# Human HEK293T proteins that co-purify with Strep-tagged SARS-CoV-2 Nsp8 co-expressed with Nsp7

Nsp8 and Nsp7 are SARS-CoV-2 non-structural proteins that join Nsp12 to form the viral RNA-dependent RNA polymerase. Human HEK293T cells were transfected with Strep-tagged Nsp8 together with untagged Nsp7, and the tagged complex was pulled down on Strep-Tactin magnetic beads. The same purification on mock-transfected cells served as the control for proteins that stick to the beads. The study's interest was the host RNA exosome, an RNA-degrading complex that includes EXOSC2, a previously reported Nsp8 partner.

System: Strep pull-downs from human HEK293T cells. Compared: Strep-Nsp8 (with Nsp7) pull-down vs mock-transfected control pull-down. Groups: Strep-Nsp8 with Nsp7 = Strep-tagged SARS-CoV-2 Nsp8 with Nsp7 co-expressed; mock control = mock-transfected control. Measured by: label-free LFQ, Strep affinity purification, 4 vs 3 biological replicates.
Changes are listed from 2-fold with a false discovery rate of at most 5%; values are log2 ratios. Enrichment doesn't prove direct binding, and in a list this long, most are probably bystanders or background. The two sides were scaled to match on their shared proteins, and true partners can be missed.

Of 630 proteins tested, 178 were enriched.

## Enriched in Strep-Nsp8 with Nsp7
gene	accession	description	log2 fold change
RPL4	P36578	Large ribosomal subunit protein uL4	+9.5
RPL6	Q02878	Large ribosomal subunit protein eL6	+7.7
MYBBP1A	Q9BQG0	Myb-binding protein 1A	+7.7
RPL7	P18124	Large ribosomal subunit protein uL30	+7.5
DDX21	Q9NR30	Nucleolar RNA helicase 2	+6.8
NCL	P19338	Nucleolin	+6.7
RPL5	P46777	Large ribosomal subunit protein uL18	+6.6
RPL12	P30050	Large ribosomal subunit protein uL11	+6.4
RPL27	P61353	Large ribosomal subunit protein eL27	+6.4
RPS2	P15880	Small ribosomal subunit protein uS5	+6.3
IGF2BP1	Q9NZI8	Insulin-like growth factor 2 mRNA-binding protein 1	+5.9
RPL27A	P46776	Large ribosomal subunit protein uL15	+5.6
RPS17	P08708	Small ribosomal subunit protein eS17	+5.5
RPL13	P26373	Large ribosomal subunit protein eL13	+5.5
RPS13	P62277	Small ribosomal subunit protein uS15	+5.3
DHX9	Q08211	ATP-dependent RNA helicase A	+5.1
YBX1	P67809	Y-box-binding protein 1	+5.0
RPL10A	P62906	Large ribosomal subunit protein uL1	+4.9
RPS6	P62753	Small ribosomal subunit protein eS6	+4.7
RPL24	P83731	Large ribosomal subunit protein eL24	+4.5
RPS8	P62241	Small ribosomal subunit protein eS8	+4.4
GTPBP4	Q9BZE4	GTP-binding protein 4	+4.3
RPL7A	P62424	Large ribosomal subunit protein eL8	+4.3
RRP1B	Q14684	Ribosomal RNA processing protein 1 homolog B	+4.2
RPS24	P62847	Small ribosomal subunit protein eS24	+4.1
FXR2	P51116	RNA-binding protein FXR2	+3.9
RPL9	P32969	Large ribosomal subunit protein uL6	+3.9
SRSF7	Q16629	Serine/arginine-rich splicing factor 7	+3.9
ILF3	Q12906	Interleukin enhancer-binding factor 3	+3.8
HNRNPUL1	Q9BUJ2	Heterogeneous nuclear ribonucleoprotein U-like protein 1	+3.8
TRA2B	P62995	Transformer-2 protein homolog beta	+3.8
IRS4	O14654	Insulin receptor substrate 4	+3.7
RPL30	P62888	Large ribosomal subunit protein eL30	+3.7
FBL	P22087	rRNA 2'-O-methyltransferase fibrillarin	+3.7
RPL17	P18621	Large ribosomal subunit protein uL22	+3.6
TUBB	P07437	Tubulin beta chain	+3.5
RPL26L1/RPL26	Q9UNX3	Ribosomal protein uL24-like	+3.5
STAU1	O95793	Double-stranded RNA-binding protein Staufen homolog 1	+3.2
LYAR	Q9NX58	Cell growth-regulating nucleolar protein	+3.2
RPS14	P62263	Small ribosomal subunit protein uS11	+3.1
NAT10	Q9H0A0	RNA cytidine acetyltransferase	+3.1
MARS1	P56192	Methionine--tRNA ligase, cytoplasmic	+3.1
NOP56	O00567	Nucleolar protein 56	+3.1
H1-2	P16403	Histone H1.2	+3.1
SLC25A6	P12236	ADP/ATP translocase 3	+2.9
ILF2	Q12905	Interleukin enhancer-binding factor 2	+2.8
HSPA1B/HSPA1A	P0DMV9	Heat shock 70 kDa protein 1B	+2.8
SLC16A1	P53985	Monocarboxylate transporter 1	+2.8
PGAM5	Q96HS1	Serine/threonine-protein phosphatase PGAM5, mitochondrial	+2.8
HNRNPM	P52272	Heterogeneous nuclear ribonucleoprotein M	+2.7
RPSA	P08865	Small ribosomal subunit protein uS2	+2.7
MKI67	P46013	Proliferation marker protein Ki-67	+2.7
RPS15A	P62244	Small ribosomal subunit protein uS8	+2.7
RPS21	P63220	Small ribosomal subunit protein eS21	+2.6
RPS3A	P61247	Small ribosomal subunit protein eS1	+2.6
YTHDF2	Q9Y5A9	YTH domain-containing family protein 2	+2.6
RPS7	P62081	Small ribosomal subunit protein eS7	+2.5
PABPC1	P11940	Polyadenylate-binding protein 1	+2.5
ATP1A1/ATP1A3	P05023	Sodium/potassium-transporting ATPase subunit alpha-1	+2.5
RPS3	P23396	Small ribosomal subunit protein uS3	+2.5
ALYREF	Q86V81	THO complex subunit 4	+2.4
XPO1	O14980	Exportin-1	+2.4
PRPF8	Q6P2Q9	Pre-mRNA-processing-splicing factor 8	+2.4
NUMA1	Q14980	Nuclear mitotic apparatus protein 1	+2.4
RPS11	P62280	Small ribosomal subunit protein uS17	+2.3
RPS18	P62269	Small ribosomal subunit protein uS13	+2.3
TRIP13	Q15645	Pachytene checkpoint protein 2 homolog	+2.3
BCAS2	O75934	Pre-mRNA-splicing factor SPF27	+2.3
CCDC137	Q6PK04	Coiled-coil domain-containing protein 137	+2.2
TBL2	Q9Y4P3	Transducin beta-like protein 2	+2.2
RPS10/RPS10P5	P46783	Small ribosomal subunit protein eS10	+2.1
ELOA	Q14241	Elongin-A	+2.1
RPS16	P62249	Small ribosomal subunit protein uS9	+2.1
HSPA8	P11142	Heat shock cognate 71 kDa protein	+2.1
SRSF1	Q07955	Serine/arginine-rich splicing factor 1	+2.1
SLC25A3	Q00325	Solute carrier family 25 member 3	+2.0
HNRNPA1/HNRNPA1L2	P09651	Heterogeneous nuclear ribonucleoprotein A1	+2.0
H1-10	Q92522	Histone H1.10	+2.0
RPL23A	P62750	Large ribosomal subunit protein uL23	+1.9
MTHFD2	P13995	Bifunctional methylenetetrahydrofolate dehydrogenase/cyclohydrolase, mitochondrial	+1.9
PRPF19	Q9UMS4	Pre-mRNA-processing factor 19	+1.9
CDC5L	Q99459	Cell division cycle 5-like protein	+1.8
PPP1CC	P36873	Serine/threonine-protein phosphatase PP1-gamma catalytic subunit	+1.8
SFXN1	Q9H9B4	Sideroflexin-1	+1.8
KPNA2	P52292	Importin subunit alpha-1	+1.8
DNAJA1	P31689	DnaJ homolog subfamily A member 1	+1.7
HNRNPR	O43390	Heterogeneous nuclear ribonucleoprotein R	+1.7
AGK	Q53H12	Acylglycerol kinase, mitochondrial	+1.7
CCT2	P78371	T-complex protein 1 subunit beta	+1.6
HSPD1	P10809	60 kDa heat shock protein, mitochondrial	+1.6
PAK1IP1	Q9NWT1	p21-activated protein kinase-interacting protein 1	+1.6
NIFK	Q9BYG3	MKI67 FHA domain-interacting nucleolar phosphoprotein	+1.6
ELAVL1	Q15717	ELAV-like protein 1	+1.5
TUFM	P49411	Elongation factor Tu, mitochondrial	+1.4
SERBP1	Q8NC51	SERPINE1 mRNA-binding protein 1	+1.3
NUSAP1	Q9BXS6	Nucleolar and spindle-associated protein 1	+1.3
SLC25A11	Q02978	Mitochondrial 2-oxoglutarate/malate carrier protein	+1.3
LRPPRC	P42704	Leucine-rich PPR motif-containing protein, mitochondrial	+1.3
MATR3	P43243	Matrin-3	+1.3
CCT7	Q99832	T-complex protein 1 subunit eta	+1.3
HNRNPU	Q00839	Heterogeneous nuclear ribonucleoprotein U	+1.2
TUBB4B	P68371	Tubulin beta-4B chain	+1.2
ACOT7	O00154	Cytosolic acyl coenzyme A thioester hydrolase	+1.2
CCT4	P50991	T-complex protein 1 subunit delta	+1.2
TUBA1B/TUBA1A/TUBA4A/…	P68363	Tubulin alpha-1B chain	+1.1
RPN2	P04844	Dolichyl-diphosphooligosaccharide--protein glycosyltransferase subunit 2	+1.1
IARS1	P41252	Isoleucine--tRNA ligase, cytoplasmic	+1.1

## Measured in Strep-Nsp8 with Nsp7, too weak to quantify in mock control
gene	protein id	protein	replicates detected
RPL18	Q07020	Large ribosomal subunit protein eL18	4/4
RPL14	P50914	Large ribosomal subunit protein eL14	4/4
NUP205	Q92621	Nuclear pore complex protein Nup205	4/4
RPL29	P47914	Large ribosomal subunit protein eL29	4/4
RPL36	Q9Y3U8	Large ribosomal subunit protein eL36	4/4
RPL19	P84098	Large ribosomal subunit protein eL19	4/4
RSL1D1	O76021	Ribosomal L1 domain-containing protein 1	4/4
RPL32	P62910	Large ribosomal subunit protein eL32	4/4
SSB	P05455	Lupus La protein	4/4
RPL35A	P18077	Large ribosomal subunit protein eL33	4/4
CSE1L	P55060	Exportin-2	4/4
RPS5	P46782	Small ribosomal subunit protein uS7	4/4
DDX50	Q9BQ39	ATP-dependent RNA helicase DDX50	4/4
ZC3HAV1	Q7Z2W4	Zinc finger CCCH-type antiviral protein 1	4/4
CHLSN	Q9BRJ6	Protein cholesin	4/4
PCDH20	Q8N6Y1	Protocadherin-20	4/4
PWP1	Q13610	Periodic tryptophan protein 1 homolog	4/4
SRSF3	P84103	Serine/arginine-rich splicing factor 3	4/4
FXR1	P51114	RNA-binding protein FXR1	4/4
LARP1	Q6PKG0	La-related protein 1	4/4
NKRF	O15226	NF-kappa-B-repressing factor	4/4
IPO4	Q8TEX9	Importin-4	4/4
EXOSC3	Q9NQT5	Exosome complex component RRP40	4/4
RRP12	Q5JTH9	RRP12-like protein	4/4
POLRMT	O00411	DNA-directed RNA polymerase, mitochondrial	4/4
CHTOP	Q9Y3Y2	Chromatin target of PRMT1 protein	4/4
QKI	Q96PU8	KH domain-containing RNA-binding protein QKI	4/4
RRS1	Q15050	Ribosome biogenesis regulatory protein homolog	4/4
URB1	O60287	Nucleolar pre-ribosomal-associated protein 1	4/4
H2BC13/H2BC14/H2BC15/…	Q99880	Histone H2B type 1-L	4/4
GRWD1	Q9BQ67	Glutamate-rich WD repeat-containing protein 1	4/4
TRMT6	Q9UJA5	tRNA (adenine(58)-N(1))-methyltransferase non-catalytic subunit TRM6	4/4
FTSJ3	Q8IY81	pre-rRNA 2'-O-ribose RNA methyltransferase FTSJ3	4/4
RFC5	P40937	Replication factor C subunit 5	4/4
MOV10	Q9HCE1	Helicase MOV-10	4/4
EXOSC10	Q01780	Exosome complex component 10	4/4
DHX57	Q6P158	Putative ATP-dependent RNA helicase DHX57	4/4
TRMT1L	Q7Z2T5	tRNA (guanine(27)-N(2))-dimethyltransferase	4/4
RO60	P10155	RNA-binding protein RO60	4/4
MSH6	P52701	DNA mismatch repair protein Msh6	4/4
DPM1	O60762	Dolichol-phosphate mannosyltransferase subunit 1	4/4
NOC3L	Q8WTT2	Nucleolar complex protein 3 homolog	4/4
SSR4	P51571	Translocon-associated protein subunit delta	4/4
CCT5	P48643	T-complex protein 1 subunit epsilon	4/4
PUM3	Q15397	Pumilio homolog 3	4/4
UNC45A	Q9H3U1	Protein unc-45 homolog A	4/4
NOP16	Q9Y3C1	Nucleolar protein 16	4/4
NMNAT1	Q9HAN9	Nicotinamide/nicotinic acid mononucleotide adenylyltransferase 1	4/4
GTF3C1	Q12789	General transcription factor 3C polypeptide 1	4/4
RBBP6	Q7Z6E9	E3 ubiquitin-protein ligase RBBP6	4/4
TMEM165	Q9HC07	Putative divalent cation/proton antiporter TMEM165	4/4
RBM34	P42696	RNA-binding protein 34	4/4
NOC4L	Q9BVI4	Nucleolar complex protein 4 homolog	4/4
PBRM1	Q86U86	Protein polybromo-1	4/4
SNRNP70	P08621	U1 small nuclear ribonucleoprotein 70 kDa	4/4
TMEM33	P57088	Transmembrane protein 33	4/4
MTCH2	Q9Y6C9	Mitochondrial carrier homolog 2	4/4
UPF1	Q92900	Regulator of nonsense transcripts 1	4/4
NAP1L1/NAP1L4	P55209	Nucleosome assembly protein 1-like 1	4/4
MRPS27	Q92552	Small ribosomal subunit protein mS27	4/4
EXOSC9	Q06265	Exosome complex component RRP45	4/4
RFC2	P35250	Replication factor C subunit 2	4/4
PRPF6	O94906	Pre-mRNA-processing factor 6	4/4
SLC25A1	P53007	Tricarboxylate transport protein, mitochondrial	4/4
C8orf33	Q9H7E9	UPF0488 protein C8orf33	4/4
BSG	P35613	Basigin	4/4
NVL	O15381	Nuclear valosin-containing protein-like	4/4
ERH	P84090	Enhancer of rudimentary homolog	4/4
RFC1	P35251	Replication factor C subunit 1	4/4
TSPYL1	Q9H0U9	Testis-specific Y-encoded-like protein 1	4/4
POLR1G	O15446	DNA-directed RNA polymerase I subunit RPA34	4/4

Cytoplasmic ribosomal proteins from both subunits dominate the enriched set, together with nucleolar ribosome-biogenesis factors such as MYBBP1A, DDX21, nucleolin, GTPBP4, RRP1B, RSL1D1 and NAT10. This fits earlier reports that Nsp8 associates with ribosome and nucleolar machinery. No nuclease step is described, so some of these RNA-binding proteins may co-purify through shared RNA rather than direct contact, and the bait was overexpressed in a kidney-derived line rather than in infected lung cells.